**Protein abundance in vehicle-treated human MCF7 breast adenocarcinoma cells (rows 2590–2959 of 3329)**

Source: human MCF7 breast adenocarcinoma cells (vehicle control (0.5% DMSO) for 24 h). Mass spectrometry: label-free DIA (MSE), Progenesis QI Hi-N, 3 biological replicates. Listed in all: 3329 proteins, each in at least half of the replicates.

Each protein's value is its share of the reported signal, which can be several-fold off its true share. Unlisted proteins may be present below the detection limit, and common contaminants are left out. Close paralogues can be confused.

| Rank | Gene | Share (ppm) |
| --- | --- | --- |
| 2590 | WDR19 | 16 |
| 2591 | TNKS1BP1 | 16 |
| 2592 | CCDC138 | 16 |
| 2593 | IBTK | 16 |
| 2594 | OAS3 | 16 |
| 2595 | GPCPD1 | 16 |
| 2596 | SRPK2 | 16 |
| 2597 | UROD | 16 |
| 2598 | CD276 | 16 |
| 2599 | CPQ | 16 |
| 2600 | PRKAR2B | 16 |
| 2601 | RYK | 16 |
| 2602 | AP1G2 | 16 |
| 2603 | NAV1 | 16 |
| 2604 | CYB5A | 16 |
| 2605 | PDCD11 | 16 |
| 2606 | LIMK2 | 16 |
| 2607 | ZNF790 | 16 |
| 2608 | DHX36 | 16 |
| 2609 | CARMIL1 | 16 |
| 2610 | CDC25B | 16 |
| 2611 | ANLN | 16 |
| 2612 | FGFR1 | 16 |
| 2613 | ADAMTS16 | 16 |
| 2614 | HECTD1 | 16 |
| 2615 | RABGGTA | 16 |
| 2616 | GRIK5 | 16 |
| 2617 | CCDC39 | 16 |
| 2618 | YLPM1 | 15 |
| 2619 | EPHX3 | 15 |
| 2620 | ATP6V1H | 15 |
| 2621 | RETSAT | 15 |
| 2622 | BDP1 | 15 |
| 2623 | IPO11 | 15 |
| 2624 | NT5C1B | 15 |
| 2625 | KASH5 | 15 |
| 2626 | CMAS | 15 |
| 2627 | ENPEP | 15 |
| 2628 | VIM | 15 |
| 2629 | PTGR1 | 15 |
| 2630 | CUL1 | 15 |
| 2631 | ARID2 | 15 |
| 2632 | ANKRD24 | 15 |
| 2633 | FAM162A | 15 |
| 2634 | HNRNPLL | 15 |
| 2635 | CTC1 | 15 |
| 2636 | ADAMTS6 | 15 |
| 2637 | KDM6A | 15 |
| 2638 | HACE1 | 15 |
| 2639 | RDH14 | 15 |
| 2640 | ATAD2 | 15 |
| 2641 | WASHC5 | 15 |
| 2642 | ADPGK | 15 |
| 2643 | AGO3 | 15 |
| 2644 | ACSF3 | 15 |
| 2645 | BOP1 | 15 |
| 2646 | CUX2 | 15 |
| 2647 | LRPAP1 | 15 |
| 2648 | A2ML1 | 15 |
| 2649 | SCRN3 | 15 |
| 2650 | PMVK | 15 |
| 2651 | TMED3 | 15 |
| 2652 | ANKS1A | 15 |
| 2653 | ATAD3B | 15 |
| 2654 | RICTOR | 15 |
| 2655 | EZH2 | 15 |
| 2656 | PALLD | 15 |
| 2657 | ZC3H7A | 15 |
| 2658 | CCDC7 | 15 |
| 2659 | SPATA7 | 15 |
| 2660 | PDK2 | 15 |
| 2661 | TRIM56 | 15 |
| 2662 | AKT2 | 15 |
| 2663 | PPP2R2A | 15 |
| 2664 | SLC25A12 | 15 |
| 2665 | RABGEF1 | 15 |
| 2666 | GTF3C3 | 15 |
| 2667 | MAP3K11 | 14 |
| 2668 | U2SURP | 14 |
| 2669 | PHLPP1 | 14 |
| 2670 | HSPB1 | 14 |
| 2671 | EFL1 | 14 |
| 2672 | SEC23IP | 14 |
| 2673 | SPATA13 | 14 |
| 2674 | WNT11 | 14 |
| 2675 | SDK2 | 14 |
| 2676 | FANCM | 14 |
| 2677 | BTK | 14 |
| 2678 | PRPF4 | 14 |
| 2679 | TIAM2 | 14 |
| 2680 | GSR | 14 |
| 2681 | NGEF | 14 |
| 2682 | CELF1 | 14 |
| 2683 | BUB1 | 14 |
| 2684 | PEX11B | 14 |
| 2685 | ATP2B2 | 14 |
| 2686 | AKAP9 | 14 |
| 2687 | FANCA | 14 |
| 2688 | KCNQ2 | 14 |
| 2689 | DROSHA | 14 |
| 2690 | EPHB2 | 14 |
| 2691 | BRD8 | 14 |
| 2692 | GGH | 14 |
| 2693 | SPINT2 | 14 |
| 2694 | PLOD3 | 14 |
| 2695 | CHD8 | 14 |
| 2696 | ARID1A | 14 |
| 2697 | ATP2B3 | 14 |
| 2698 | EIF2AK3 | 14 |
| 2699 | PDCD10 | 14 |
| 2700 | WDR33 | 14 |
| 2701 | SMARCD2 | 14 |
| 2702 | RBM47 | 14 |
| 2703 | ABCC3 | 14 |
| 2704 | CFL2 | 13 |
| 2705 | GTF3C1 | 13 |
| 2706 | ARAP3 | 13 |
| 2707 | TRAV22 | 13 |
| 2708 | EHHADH | 13 |
| 2709 | ACBD3 | 13 |
| 2710 | PTGR2 | 13 |
| 2711 | GRXCR2 | 13 |
| 2712 | PDZRN3 | 13 |
| 2713 | ITGA2 | 13 |
| 2714 | DNASE1L1 | 13 |
| 2715 | TBL1XR1 | 13 |
| 2716 | MLEC | 13 |
| 2717 | SUPT6H | 13 |
| 2718 | AAGAB | 13 |
| 2719 | PRDM16 | 13 |
| 2720 | CPNE8 | 13 |
| 2721 | FARSA | 13 |
| 2722 | COBLL1 | 13 |
| 2723 | CDC42BPB | 13 |
| 2724 | SCAF11 | 13 |
| 2725 | AGPS | 13 |
| 2726 | QNG1 | 13 |
| 2727 | POLR3E | 13 |
| 2728 | DCAF1 | 13 |
| 2729 | STK11IP | 13 |
| 2730 | ORC3 | 13 |
| 2731 | DPM1 | 13 |
| 2732 | LARP1B | 13 |
| 2733 | MYO1A | 13 |
| 2734 | PYGL | 13 |
| 2735 | STK39 | 13 |
| 2736 | CANT1 | 13 |
| 2737 | EDRF1 | 13 |
| 2738 | GALNTL6 | 13 |
| 2739 | NUCB2 | 13 |
| 2740 | QSOX2 | 13 |
| 2741 | AGFG1 | 13 |
| 2742 | HEBP1 | 13 |
| 2743 | RSF1 | 13 |
| 2744 | MAP3K12 | 13 |
| 2745 | ALDH8A1 | 13 |
| 2746 | DNM1L | 13 |
| 2747 | PPRC1 | 13 |
| 2748 | HDAC4 | 13 |
| 2749 | PALS2 | 13 |
| 2750 | GSTO1 | 13 |
| 2751 | NT5C3B | 13 |
| 2752 | SMC2 | 13 |
| 2753 | PDE6B | 12 |
| 2754 | MST1R | 12 |
| 2755 | ACTN2 | 12 |
| 2756 | KIF2C | 12 |
| 2757 | WDHD1 | 12 |
| 2758 | WDR93 | 12 |
| 2759 | LRP2BP | 12 |
| 2760 | SMC5 | 12 |
| 2761 | NUP214 | 12 |
| 2762 | PALB2 | 12 |
| 2763 | B4GALT1 | 12 |
| 2764 | AFDN | 12 |
| 2765 | TAF2 | 12 |
| 2766 | PLXNB2 | 12 |
| 2767 | RAB30 | 12 |
| 2768 | ASXL3 | 12 |
| 2769 | ACOXL | 12 |
| 2770 | TBC1D9B | 12 |
| 2771 | DLG5 | 12 |
| 2772 | KIF21A | 12 |
| 2773 | RECQL4 | 12 |
| 2774 | STK31 | 12 |
| 2775 | CARD14 | 12 |
| 2776 | SCAPER | 12 |
| 2777 | CPAP | 12 |
| 2778 | NHP2 | 12 |
| 2779 | ATP4A | 12 |
| 2780 | RMDN3 | 12 |
| 2781 | ACSF2 | 12 |
| 2782 | SPTLC1 | 12 |
| 2783 | RAP1B/RAP1BL | 12 |
| 2784 | NDUFB10 | 12 |
| 2785 | ATP6V0A2 | 12 |
| 2786 | CEMIP2 | 12 |
| 2787 | CYP4A22 | 12 |
| 2788 | NUBP1 | 12 |
| 2789 | PANK4 | 12 |
| 2790 | ZFPM2 | 12 |
| 2791 | GOSR1 | 12 |
| 2792 | SYNPO2 | 12 |
| 2793 | TUBGCP3 | 12 |
| 2794 | DIS3L2 | 12 |
| 2795 | FXR2 | 12 |
| 2796 | CCDC6 | 12 |
| 2797 | GFM2 | 12 |
| 2798 | TECTA | 12 |
| 2799 | ZNF582 | 12 |
| 2800 | TNK2 | 11 |
| 2801 | EPHA10 | 11 |
| 2802 | SMCHD1 | 11 |
| 2803 | HK2 | 11 |
| 2804 | GREB1L | 11 |
| 2805 | TMEM33 | 11 |
| 2806 | ITPRID1 | 11 |
| 2807 | CARM1 | 11 |
| 2808 | DLGAP3 | 11 |
| 2809 | SIGLEC1 | 11 |
| 2810 | FBXO4 | 11 |
| 2811 | TTLL12 | 11 |
| 2812 | RASAL1 | 11 |
| 2813 | BCAS1 | 11 |
| 2814 | FLAD1 | 11 |
| 2815 | BICDL1 | 11 |
| 2816 | ZC3H7B | 11 |
| 2817 | SPEG | 11 |
| 2818 | NAA10 | 11 |
| 2819 | ADAM22 | 11 |
| 2820 | VPS53 | 11 |
| 2821 | HIP1R | 11 |
| 2822 | NEK5 | 11 |
| 2823 | ACTBL2 | 11 |
| 2824 | CLCC1 | 11 |
| 2825 | HERC6 | 11 |
| 2826 | CDC73 | 11 |
| 2827 | TBCA | 11 |
| 2828 | COL14A1 | 11 |
| 2829 | SCN8A | 11 |
| 2830 | MAPK15 | 11 |
| 2831 | GRK3 | 11 |
| 2832 | SNRNP48 | 11 |
| 2833 | IREB2 | 11 |
| 2834 | KNTC1 | 11 |
| 2835 | TECR | 11 |
| 2836 | MARK3/MARK1 | 11 |
| 2837 | PPFIA1 | 11 |
| 2838 | GIGYF2 | 11 |
| 2839 | TUBGCP6 | 11 |
| 2840 | MYH2 | 11 |
| 2841 | TFB1M | 11 |
| 2842 | CPSF3 | 11 |
| 2843 | TRIM3 | 11 |
| 2844 | GLB1L | 11 |
| 2845 | NCKAP5 | 11 |
| 2846 | ITGAL | 11 |
| 2847 | MAP3K19 | 10 |
| 2848 | KRR1 | 10 |
| 2849 | USP32 | 10 |
| 2850 | CCDC18 | 10 |
| 2851 | FYN | 10 |
| 2852 | MYOM2 | 10 |
| 2853 | HELLS | 10 |
| 2854 | KLHL41 | 10 |
| 2855 | ATP10D | 10 |
| 2856 | ABCC12 | 10 |
| 2857 | ANKRD36C | 10 |
| 2858 | HSP90B2P | 10 |
| 2859 | DOLPP1 | 10 |
| 2860 | OGDHL | 10 |
| 2861 | MED12 | 10 |
| 2862 | NUCKS1 | 10 |
| 2863 | GALNT9 | 10 |
| 2864 | GIT1 | 10 |
| 2865 | FAM83B | 10 |
| 2866 | STMN1 | 10 |
| 2867 | RNMT | 10 |
| 2868 | EZH1 | 10 |
| 2869 | SLC26A6 | 10 |
| 2870 | IMPA1 | 10 |
| 2871 | PLRG1 | 10 |
| 2872 | CPED1 | 10 |
| 2873 | LPCAT2 | 9.9 |
| 2874 | MATN2 | 9.9 |
| 2875 | GNA11 | 9.9 |
| 2876 | HSDL1 | 9.8 |
| 2877 | PFKFB3 | 9.8 |
| 2878 | AVEN | 9.8 |
| 2879 | CACNA2D3 | 9.7 |
| 2880 | GFPT2 | 9.7 |
| 2881 | AMER3 | 9.7 |
| 2882 | SCUBE2 | 9.6 |
| 2883 | CHD5 | 9.6 |
| 2884 | AQR | 9.6 |
| 2885 | CACNA1H | 9.6 |
| 2886 | SPO11 | 9.5 |
| 2887 | AK9 | 9.5 |
| 2888 | NUTM2E/NUTM2B/NUTM2A/… | 9.5 |
| 2889 | MORF4L2 | 9.5 |
| 2890 | SPRYD3 | 9.5 |
| 2891 | DNAJB6 | 9.4 |
| 2892 | HNRNPA1 | 9.4 |
| 2893 | ADAM10 | 9.4 |
| 2894 | TMX3 | 9.4 |
| 2895 | SMG6 | 9.3 |
| 2896 | AKAP4 | 9.3 |
| 2897 | MAP3K21 | 9.3 |
| 2898 | TGOLN2 | 9.3 |
| 2899 | MOV10 | 9.3 |
| 2900 | PCDHGA12 | 9.2 |
| 2901 | TDRD6 | 9.2 |
| 2902 | SEPHS2 | 9.2 |
| 2903 | FAM81B | 9.2 |
| 2904 | RALA | 9.2 |
| 2905 | ACOT7 | 9.2 |
| 2906 | EPHA5 | 9.1 |
| 2907 | PCDH15 | 9.1 |
| 2908 | IPO8 | 9.1 |
| 2909 | PPCS | 9.1 |
| 2910 | H4C1 | 9.1 |
| 2911 | OSBPL10 | 9.1 |
| 2912 | SLC25A32 | 9.1 |
| 2913 | MICAL2 | 9 |
| 2914 | PSMD1 | 9 |
| 2915 | DCLRE1C | 9 |
| 2916 | DPEP2 | 9 |
| 2917 | CDK5RAP3 | 9 |
| 2918 | TUBA4B | 9 |
| 2919 | STXBP2 | 9 |
| 2920 | DNAJC13 | 9 |
| 2921 | FANCD2 | 9 |
| 2922 | NAPB | 8.9 |
| 2923 | VWA5B1 | 8.9 |
| 2924 | SNRPD1 | 8.9 |
| 2925 | STARD4 | 8.9 |
| 2926 | WNK2 | 8.9 |
| 2927 | SORD | 8.8 |
| 2928 | SLC25A25 | 8.8 |
| 2929 | TAOK3 | 8.8 |
| 2930 | GOT1 | 8.8 |
| 2931 | CDC42BPG | 8.8 |
| 2932 | LCOR | 8.8 |
| 2933 | DICER1 | 8.8 |
| 2934 | SF3A3 | 8.8 |
| 2935 | S4R438 | 8.8 |
| 2936 | TAF1 | 8.7 |
| 2937 | MED12L | 8.7 |
| 2938 | AGTRAP | 8.7 |
| 2939 | SEMA4D | 8.7 |
| 2940 | EPHB1 | 8.7 |
| 2941 | NUP153 | 8.7 |
| 2942 | SEC16A | 8.6 |
| 2943 | VMP1 | 8.6 |
| 2944 | KIF1A | 8.5 |
| 2945 | PDE6C | 8.5 |
| 2946 | MAST4 | 8.5 |
| 2947 | USP47 | 8.5 |
| 2948 | SPTBN2 | 8.5 |
| 2949 | GBA1 | 8.5 |
| 2950 | PLB1 | 8.4 |
| 2951 | UAP1L1 | 8.4 |
| 2952 | MXI1 | 8.4 |
| 2953 | FGD6 | 8.4 |
| 2954 | ANXA1 | 8.4 |
| 2955 | KDM2B | 8.4 |
| 2956 | SRSF2 | 8.3 |
| 2957 | STAG1 | 8.3 |
| 2958 | MAST1 | 8.3 |
| 2959 | MAOA | 8.3 |